**Chaperone (SCO7523), Streptomyces coelicolor**

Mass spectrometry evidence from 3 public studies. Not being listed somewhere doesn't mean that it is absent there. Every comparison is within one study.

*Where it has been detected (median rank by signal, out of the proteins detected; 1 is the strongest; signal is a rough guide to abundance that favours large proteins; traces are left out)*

  cultured cells  no. 520 of 2000 (3 studies, 250 to 620)

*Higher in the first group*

  strain 2H1I vs wild type — Streptomyces coelicolor colonies grown on SFM agar — 3.3x (n=3)
  strain 9H1A vs wild type — Streptomyces coelicolor colonies grown on SFM agar — 3.6x (n=3)